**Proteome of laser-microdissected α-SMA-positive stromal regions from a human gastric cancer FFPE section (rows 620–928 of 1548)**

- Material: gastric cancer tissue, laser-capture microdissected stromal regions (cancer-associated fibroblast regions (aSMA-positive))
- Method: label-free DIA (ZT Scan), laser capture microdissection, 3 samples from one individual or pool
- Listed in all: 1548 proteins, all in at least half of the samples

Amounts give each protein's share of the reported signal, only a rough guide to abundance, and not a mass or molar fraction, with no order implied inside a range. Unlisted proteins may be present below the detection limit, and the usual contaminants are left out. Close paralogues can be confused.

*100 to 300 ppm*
- 3-ketoacyl-CoA thiolase, mitochondrial (ACAA2) [P42765]
- Cytoplasmic aconitate hydratase (ACO1) [P21399]
- All-trans-retinol dehydrogenase [NAD(+)] ADH1B (ADH1B) [P00325]
- Aflatoxin B1 aldehyde reductase member 2 (AKR7A2) [O43488]
- Aldehyde dehydrogenase 1A1 (ALDH1A1) [P00352]
- Alpha-aminoadipic semialdehyde dehydrogenase (ALDH7A1) [P49419]
- Hydroperoxide isomerase ALOXE3 (ALOXE3) [Q9BYJ1]
- ADP-ribosylation factor-like protein 8B (ARL8B) [Q9NVJ2]
- Actin-related protein 2/3 complex subunit 1B (ARPC1B) [O15143]
- ATP synthase F(0) complex subunit g, mitochondrial (ATP5MG) [O75964]
- ATP synthase peripheral stalk subunit OSCP, mitochondrial (ATP5PO) [P48047]
- Biliverdin reductase A (BLVRA) [P53004]
- Mitotic checkpoint protein BUB3 (BUB3) [O43684]
- Complement C1q subcomponent subunit C (C1QC) [P02747]
- Calcium/calmodulin-dependent protein kinase type II subunit delta (CAMK2D) [Q13557]
- Cullin-associated NEDD8-dissociated protein 1 (CAND1) [Q86VP6]
- F-actin-capping protein subunit alpha-1 (CAPZA1) [P52907]
- CD44 antigen (CD44) [P16070]
- Cofilin-2 (CFL2) [Q9Y281]
- Cytoskeleton-associated protein 4 (CKAP4) [Q07065]
- Galectin-10 (CLC) [Q05315]
- Collagen alpha-1(V) chain (COL5A1) [P20908]
- Coatomer subunit beta (COPB1) [P53618]
- Coatomer subunit gamma-1 (COPG1) [Q9Y678]
- Cytochrome c oxidase subunit 6C (COX6C) [P09669]
- Copine-3 (CPNE3) [O75131]
- Serine/threonine-protein phosphatase CPPED1 (CPPED1) [Q9BRF8]
- Dihydropyrimidinase-related protein 1 (CRMP1) [Q14194]
- Alpha-crystallin B chain (CRYAB) [P02511]
- Cystatin-B (CSTB) [P04080]
- C-terminal-binding protein 1 (CTBP1) [Q13363]
- Cathepsin B (CTSB) [P07858]
- C-X-C motif chemokine 13 (CXCL13) [O43927]
- Cytoplasmic FMR1-interacting protein 1 (CYFIP1) [Q7L576]
- m7GpppX diphosphatase (DCPS) [Q96C86]
- Dynactin subunit 2 (DCTN2) [Q13561]
- L-xylulose reductase (DCXR) [Q7Z4W1]
- Putative hydrolase DDAH2 (DDAH2) [O95865]
- D-dopachrome decarboxylase (DDT) [P30046]
- ATP-dependent RNA helicase DDX3X (DDX3X) [O00571]
- Probable ATP-dependent RNA helicase DDX5 (DDX5) [P17844]
- Dermatopontin (DPT) [Q07507]
- Dynein light chain 1, cytoplasmic (DYNLL1/DYNLL2) [P63167]
- Ethylmalonyl-CoA decarboxylase (ECHDC1) [Q9NTX5]
- EF-hand domain-containing protein D2 (EFHD2) [Q96C19]
- Eukaryotic translation initiation factor 6 (EIF6) [P56537]
- Engulfment and cell motility protein 1 (ELMO1) [Q92556]
- Emerin (EMD) [P50402]
- Echinoderm microtubule-associated protein-like 1 (EML1) [O00423]
- Echinoderm microtubule-associated protein-like 2 (EML2) [O95834]
- Extended synaptotagmin-1 (ESYT1) [Q9BSJ8]
- Extended synaptotagmin-2 (ESYT2) [A0FGR8]
- Constitutive coactivator of PPAR-gamma-like protein 1 (FAM120A) [Q9NZB2]
- Four and a half LIM domains protein 1 (FHL1) [Q13642]
- Fibromodulin (FMOD) [Q06828]
- Far upstream element-binding protein 1 (FUBP1) [Q96AE4]
- UDP-glucose 4-epimerase (GALE) [Q14376]
- Lysosomal acid glucosylceramidase (GBA1) [P04062]
- Guanylate-binding protein 1 (GBP1) [P32455]
- Vitamin D-binding protein (GC) [P02774]
- ATPase GET3 (GET3) [O43681]
- Glutathione hydrolase 5 proenzyme (GGT5) [P36269]
- Guanine nucleotide-binding protein G(I)/G(S)/G(T) subunit beta-1 (GNB1) [P62873]
- Glutathione synthetase (GSS) [P48637]
- Histone H2A type 2-B (H2AC21) [Q8IUE6]
- Histidine--tRNA ligase, cytoplasmic (HARS1) [P12081]
- Heterogeneous nuclear ribonucleoprotein A3 (HNRNPA3) [P51991]
- Heterogeneous nuclear ribonucleoprotein M (HNRNPM) [P52272]
- Stress-70 protein, mitochondrial (HSPA9) [P38646]
- Serine protease HTRA3 (HTRA3) [P83110]
- Isoleucine--tRNA ligase, cytoplasmic (IARS1) [P41252]
- Immunoglobulin heavy variable 3-30 (IGHV3-30/IGHV3-30-5) [P01768]
- Inositol monophosphatase 2 (IMPA2) [O14732]
- Integrin alpha-V (ITGAV) [P06756]
- BTB/POZ domain-containing protein KCTD12 (KCTD12) [Q96CX2]
- Far upstream element-binding protein 2 (KHSRP) [Q92945]
- Lysosome-associated membrane glycoprotein 2 (LAMP2) [P13473]
- Galectin-3-binding protein (LGALS3BP) [Q08380]
- Protein ERGIC-53 (LMAN1) [P49257]
- Leucine-rich repeat-containing protein 47 (LRRC47) [Q8N1G4]
- Microtubule-associated protein 1B (MAP1B) [P46821]
- Malate dehydrogenase, cytoplasmic (MDH1) [P40925]
- NAD-dependent malic enzyme, mitochondrial (ME2) [P23368]
- Mitochondrial carrier homolog 2 (MTCH2) [Q9Y6C9]
- Myosin-14 (MYH14) [Q7Z406]
- Marginal zone B- and B1-cell-specific protein (MZB1) [Q8WU39]
- Protein NipSnap homolog 2 (NIPSNAP2) [O75323]
- Puromycin-sensitive aminopeptidase (NPEPPS) [P55786]
- Vesicle-fusing ATPase (NSF) [P46459]
- Obg-like ATPase 1 (OLA1) [Q9NTK5]
- Osteoclast-stimulating factor 1 (OSTF1) [Q92882]
- Ubiquitin thioesterase OTUB1 (OTUB1) [Q96FW1]
- Pyruvate dehydrogenase E1 component subunit beta, mitochondrial (PDHB) [P11177]
- PDZ and LIM domain protein 1 (PDLIM1) [O00151]
- 6-phosphogluconolactonase (PGLS) [O95336]
- Membrane-associated progesterone receptor component 2 (PGRMC2) [O15173]
- Phosphatidylinositol-binding clathrin assembly protein (PICALM) [Q13492]
- PITH domain-containing protein 1 (PITHD1) [Q9GZP4]
- Phospholipase B-like 1 (PLBD1) [Q6P4A8]
- Protein PML (PML) [P29590]
- NADPH--cytochrome P450 reductase (POR) [P16435]
- Ribose-phosphate pyrophosphokinase 1 (PRPS1) [P60891]
- Prosaposin (PSAP) [P07602]
- Proteasome subunit alpha type-3 (PSMA3) [P25788]
- Proteasome subunit alpha type-5 (PSMA5) [P28066]
- Proteasome subunit alpha type-7 (PSMA7) [O14818]
- 26S proteasome non-ATPase regulatory subunit 14 (PSMD14) [O00487]
- 26S proteasome non-ATPase regulatory subunit 2 (PSMD2) [Q13200]
- Tyrosine-protein phosphatase non-receptor type 6 (PTPN6) [P29350]
- Sulfhydryl oxidase 1 (QSOX1) [O00391]
- Ras-related protein Rab-10 (RAB10) [P61026]
- Ras-related protein Rab-2A (RAB2A) [P61019]
- Ras-related protein Rab-8A (RAB8A) [P61006]
- Histone-binding protein RBBP4 (RBBP4) [Q09028]
- Raftlin (RFTN1) [Q14699]
- Large ribosomal subunit protein uL23 (RPL23A) [P62750]
- Large ribosomal subunit protein eL27 (RPL27) [P61353]
- Large ribosomal subunit protein eL31 (RPL31) [P62899]
- Large ribosomal subunit protein uL10 (RPLP0) [P05388]
- Dolichyl-diphosphooligosaccharide--protein glycosyltransferase subunit 2 (RPN2) [P04844]
- Small ribosomal subunit protein eS24 (RPS24) [P62847]
- Small ribosomal subunit protein eS27 (RPS27/RPS27L) [P42677]
- Small ribosomal subunit protein eS1 (RPS3A) [P61247]
- Small ribosomal subunit protein eS7 (RPS7) [P62081]
- Small ribosomal subunit protein eS8 (RPS8) [P62241]
- Ribosomal L1 domain-containing protein 1 (RSL1D1) [O76021]
- Protein S100-A14 (S100A14) [Q9HCY8]
- Sec1 family domain-containing protein 1 (SCFD1) [Q8WVM8]
- Vesicle-trafficking protein SEC22b (SEC22B) [O75396]
- Protein transport protein Sec23A (SEC23A) [Q15436]
- Protein transport protein Sec31A (SEC31A) [O94979]
- Septin-11 (SEPTIN11) [Q9NVA2]
- Septin-6 (SEPTIN6) [Q14141]
- Leukocyte elastase inhibitor (SERPINB1) [P30740]
- Serpin B5 (SERPINB5) [P36952]
- Serpin B7 (SERPINB7) [O75635]
- Antithrombin-III (SERPINC1) [P01008]
- Splicing factor, proline- and glutamine-rich (SFPQ) [P23246]
- Sarcolemmal membrane-associated protein (SLMAP) [Q14BN4]
- U1 small nuclear ribonucleoprotein 70 kDa (SNRNP70) [P08621]
- Sorting nexin-12 (SNX12) [Q9UMY4]
- Spermidine synthase (SRM) [P19623]
- Very-long-chain enoyl-CoA reductase (TECR) [Q9NZ01]
- Thrombospondin type-1 domain-containing protein 4 (THSD4) [Q6ZMP0]
- Transmembrane emp24 domain-containing protein 9 (TMED9) [Q9BVK6]
- Thiol S-methyltransferase TMT1A (TMT1A) [Q9H8H3]
- Tryptase beta-2 (TPSB2/TPSAB1) [P20231]
- Ubiquitin-conjugating enzyme E2 D3 (UBE2D3) [P61077]
- UTP--glucose-1-phosphate uridylyltransferase (UGP2) [Q16851]
- Vasodilator-stimulated phosphoprotein (VASP) [P50552]
- Non-selective voltage-gated ion channel VDAC2 (VDAC2) [P45880]
- von Willebrand factor A domain-containing protein 1 (VWA1) [Q6PCB0]
- Tryptophan--tRNA ligase, cytoplasmic (WARS1) [P23381]
- X-ray repair cross-complementing protein 5 (XRCC5) [P13010]

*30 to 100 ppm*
- Acetyl-CoA acetyltransferase, cytosolic (ACAT2) [Q9BWD1]
- Aconitate hydratase, mitochondrial (ACO2) [Q99798]
- Acyl-coenzyme A thioesterase 9, mitochondrial (ACOT9) [Q9Y305]
- Aldehyde dehydrogenase, mitochondrial (ALDH2) [P05091]
- AP-2 complex subunit alpha-2 (AP2A2) [O94973]
- AP-2 complex subunit beta (AP2B1) [P63010]
- Coatomer subunit delta (ARCN1) [P48444]
- Sodium/potassium-transporting ATPase subunit alpha-1 (ATP1A1) [P05023]
- V-type proton ATPase subunit d 1 (ATP6V0D1) [P61421]
- V-type proton ATPase subunit B, brain isoform (ATP6V1B2) [P21281]
- Barrier-to-autointegration factor (BANF1) [O75531]
- Flavin reductase (NADPH) (BLVRB) [P30043]
- Calreticulin (CALR) [P27797]
- Cell cycle and apoptosis regulator protein 2 (CCAR2) [Q8N163]
- Complement decay-accelerating factor (CD55) [P08174]
- Hsp90 co-chaperone Cdc37 (CDC37) [Q16543]
- Cell division control protein 42 homolog (CDC42) [P60953]
- N-acylneuraminate cytidylyltransferase (CMAS) [Q8NFW8]
- Calponin-2 (CNN2) [Q99439]
- Collagen alpha-1(XII) chain (COL12A1) [Q99715]
- Procollagen galactosyltransferase 1 (COLGALT1) [Q8NBJ5]
- COP9 signalosome complex subunit 3 (COPS3) [Q9UNS2]
- Catenin beta-1 (CTNNB1) [P35222]
- Lysosomal protective protein (CTSA) [P10619]
- Src substrate cortactin (CTTN) [Q14247]
- NADH-cytochrome b5 reductase 1 (CYB5R1) [Q9UHQ9]
- Cytochrome c1, heme protein, mitochondrial (CYC1) [P08574]
- Cytochrome c (CYCS) [P99999]
- Aspartate--tRNA ligase, cytoplasmic (DARS1) [P14868]
- DNA damage-binding protein 1 (DDB1) [Q16531]
- Probable ATP-dependent RNA helicase DDX17 (DDX17) [Q92841]
- Dehydrogenase/reductase SDR family member 7 (DHRS7) [Q9Y394]
- Dynamin-1-like protein (DNM1L) [O00429]
- Dipeptidyl peptidase 3 (DPP3) [Q9NY33]
- Enoyl-CoA hydratase, mitochondrial (ECHS1) [P30084]
- EH domain-containing protein 1 (EHD1) [Q9H4M9]
- Eukaryotic translation initiation factor 3 subunit A (EIF3A) [Q14152]
- Eukaryotic initiation factor 4A-III (EIF4A3) [P38919]
- ELAV-like protein 1 (ELAVL1) [Q15717]
- Elongin-B (ELOB) [Q15370]
- Echinoderm microtubule-associated protein-like 4 (EML4) [Q9HC35]
- Endoplasmic reticulum resident protein 29 (ERP29) [P30040]
- Persulfide dioxygenase ETHE1, mitochondrial (ETHE1) [O95571]
- Coagulation factor XIII A chain (F13A1) [P00488]
- Fatty acid-binding protein, heart (FABP3) [P05413]
- Phenylalanine--tRNA ligase beta subunit (FARSB) [Q9NSD9]
- Peptidyl-prolyl cis-trans isomerase FKBP9 (FKBP9) [O95302]
- Gamma-glutamylcyclotransferase (GGCT) [O75223]
- GTPase IMAP family member 4 (GIMAP4) [Q9NUV9]
- Glia maturation factor gamma (GMFG) [O60234]
- Glypican-6 (GPC6) [Q9Y625]
- Glutathione peroxidase 1 (GPX1) [P07203]
- Gremlin-1 (GREM1) [O60565]
- Glyoxylate reductase/hydroxypyruvate reductase (GRHPR) [Q9UBQ7]
- Glutathione S-transferase Mu 3 (GSTM3) [P21266]
- Haloacid dehalogenase-like hydrolase domain-containing protein 2 (HDHD2) [Q9H0R4]
- 3-hydroxyisobutyryl-CoA hydrolase, mitochondrial (HIBCH) [Q6NVY1]
- Heterogeneous nuclear ribonucleoprotein A/B (HNRNPAB) [Q99729]
- Heterogeneous nuclear ribonucleoprotein H (HNRNPH1) [P31943]
- Hydroxysteroid dehydrogenase-like protein 2 (HSDL2) [Q6YN16]
- Hypoxia up-regulated protein 1 (HYOU1) [Q9Y4L1]
- Inter-alpha-trypsin inhibitor heavy chain H1 (ITIH1) [P19827]
- Lysine--tRNA ligase (KARS1) [Q15046]
- Kallikrein-5 (KLK5) [Q9Y337]
- Keratin, type I cytoskeletal 18 (KRT18) [P05783]
- Laminin subunit beta-1 (LAMB1) [P07942]
- LEM domain-containing protein 2 (LEMD2) [Q8NC56]
- Protein MAL2 (MAL2) [Q969L2]
- Microtubule-associated protein RP/EB family member 1 (MAPRE1) [Q15691]
- DNA replication licensing factor MCM3 (MCM3) [P25205]
- Myeloid cell nuclear differentiation antigen (MNDA) [P41218]
- MOB kinase activator 1A (MOB1A) [Q9H8S9]
- C-1-tetrahydrofolate synthase, cytoplasmic (MTHFD1) [P11586]
- Matrix-remodeling-associated protein 5 (MXRA5) [Q9NR99]
- Nucleosome assembly protein 1-like 4 (NAP1L4) [Q99733]
- NADH dehydrogenase [ubiquinone] 1 beta subcomplex subunit 4 (NDUFB4) [O95168]
- NADH-ubiquinone oxidoreductase 75 kDa subunit, mitochondrial (NDUFS1) [P28331]
- Sialidase-2 (NEU2) [Q9Y3R4]
- Nucleolar protein 56 (NOP56) [O00567]
- ADP-sugar pyrophosphatase (NUDT5) [Q9UKK9]
- Nuclear mitotic apparatus protein 1 (NUMA1) [Q14980]
- Platelet-activating factor acetylhydrolase IB subunit alpha1 (PAFAH1B3) [Q15102]
- Poly(rC)-binding protein 2 (PCBP2) [Q15366]
- ATP-dependent 6-phosphofructokinase, platelet type (PFKP) [Q01813]
- 5'-3' exonuclease PLD3 (PLD3) [Q8IV08]
- Plastin-3 (PLS3) [P13797]
- Podocan (PODN) [Q7Z5L7]
- Serine/threonine-protein phosphatase PP1-beta catalytic subunit (PPP1CB) [P62140]
- Protein phosphatase 1 regulatory subunit 12A (PPP1R12A) [O14974]
- Serine/threonine-protein phosphatase 2A catalytic subunit beta isoform (PPP2CB/PPP2CA) [P62714]
- Peroxiredoxin-4 (PRDX4) [Q13162]
- cAMP-dependent protein kinase catalytic subunit alpha (PRKACA) [P17612]
- Protein arginine N-methyltransferase 1 (PRMT1) [Q99873]
- Proteasome subunit alpha type-2 (PSMA2) [P25787]
- Proteasome subunit beta type-10 (PSMB10) [P40306]
- Proteasome subunit beta type-8 (PSMB8) [P28062]
- 26S proteasome regulatory subunit 4 (PSMC1) [P62191]
- 26S proteasome regulatory subunit 6B (PSMC4) [P43686]
- 26S proteasome non-ATPase regulatory subunit 5 (PSMD5) [Q16401]
- Inactive tyrosine-protein kinase 7 (PTK7) [Q13308]
- Prothymosin alpha (PTMA) [P06454]
- Receptor-type tyrosine-protein phosphatase C (PTPRC) [P08575]
- Glycogen phosphorylase, brain form (PYGB) [P11216]
- Glutamine--tRNA ligase (QARS1) [P47897]
- Ras-related protein Rab-14 (RAB14) [P61106]
- Ras-related protein Rab-21 (RAB21) [Q9UL25]
- Ras-related protein Rab-5C (RAB5C) [P51148]
- UV excision repair protein RAD23 homolog B (RAD23B) [P54727]
- Ras-related protein Ral-A (RALA/RALB) [P11233]
- Arginine--tRNA ligase, cytoplasmic (RARS1) [P54136]
- RNA-binding protein 39 (RBM39) [Q14498]
- RNA-binding motif protein, X chromosome (RBMX) [P38159]
- Retinol-binding protein 1 (RBP1) [P09455]
- Radixin (RDX) [P35241]
- Oligoribonuclease, mitochondrial (REXO2) [Q9Y3B8]
- Eosinophil cationic protein (RNASE3) [P12724]
- Large ribosomal subunit protein uL16 (RPL10) [P27635]
- Large ribosomal subunit protein uL13 (RPL13A) [P40429]
- Large ribosomal subunit protein eL22 (RPL22) [P35268]
- Large ribosomal subunit protein eL29 (RPL29) [P47914]
- Large ribosomal subunit protein uL29 (RPL35) [P42766]
- Large ribosomal subunit protein uL18 (RPL5) [P46777]
- Large ribosomal subunit protein eL8 (RPL7A) [P62424]
- Small ribosomal subunit protein eS10 (RPS10) [P46783]
- Small ribosomal subunit protein eS12 (RPS12) [P25398]
- Small ribosomal subunit protein uS11 (RPS14) [P62263]
- Small ribosomal subunit protein eS19 (RPS19) [P39019]
- Small ribosomal subunit protein uS12 (RPS23) [P62266]
- RNA-splicing ligase RtcB homolog (RTCB) [Q9Y3I0]
- Protein S100-P (S100P) [P25815]
- Lysosome membrane protein 2 (SCARB2) [Q14108]
- Succinate dehydrogenase [ubiquinone] flavoprotein subunit, mitochondrial (SDHA) [P31040]
- Serpin B9 (SERPINB9) [P50453]
- Splicing factor 3B subunit 3 (SF3B3) [Q15393]
- Sorbin and SH3 domain-containing protein 1 (SORBS1) [Q9BX66]
- Single-stranded DNA-binding protein, mitochondrial (SSBP1) [Q04837]
- Translocon-associated protein subunit delta (SSR4) [P51571]
- Hsc70-interacting protein (ST13/ST13P5) [P50502]
- Surfeit locus protein 4 (SURF4) [O15260]
- Transgelin-3 (TAGLN3) [Q9UI15]
- Protein TFG (TFG) [Q92734]
- Transmembrane 9 superfamily member 4 (TM9SF4) [Q92544]
- Lamina-associated polypeptide 2, isoforms beta/gamma (TMPO) [P42167]
- Toll-interacting protein (TOLLIP) [Q9H0E2]
- Trafficking protein particle complex subunit 3 (TRAPPC3) [O43617]
- Thioredoxin-like protein 1 (TXNL1) [O43396]
- E3 UFM1-protein ligase 1 (UFL1) [O94874]
- Ubiquitin-fold modifier 1 (UFM1) [P61960]
- Cytochrome b-c1 complex subunit 2, mitochondrial (UQCRC2) [P22695]
- Vesicle-associated membrane protein 3 (VAMP3) [Q15836]
- Valine--tRNA ligase (VARS1) [P26640]
- Vacuolar protein sorting-associated protein 4B (VPS4B) [O75351]
- von Willebrand factor A domain-containing protein 5A (VWA5A) [O00534]
- 14-3-3 protein gamma (YWHAG) [P61981]
- 14-3-3 protein eta (YWHAH) [Q04917]